# CELE_ZK596.1 (SXP/RAL-2 family protein Ani s 5-like cation-binding domain-containing protein), Caenorhabditis elegans

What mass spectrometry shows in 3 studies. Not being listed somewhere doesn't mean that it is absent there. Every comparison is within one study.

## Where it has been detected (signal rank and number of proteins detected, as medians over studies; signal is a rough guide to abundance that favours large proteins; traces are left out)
young adult; no. 2900 of 4900 (1 study)

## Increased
UV-B (60 mJ/cm2, 6 h) vs mock treatment, in whole L1 larvae of Caenorhabditis elegans (wild type N2): 2.3× (n=5)
UV-B (60 mJ/cm2, 6 h) vs mock treatment, in whole L1 larvae of Caenorhabditis elegans lin-52(n771) mutants: 1.9× (n=5)
tif-1A RNAi vs control RNAi at adult day 12, in whole adult Caenorhabditis elegans worms fed E. coli HT115: 2.1× (n=5)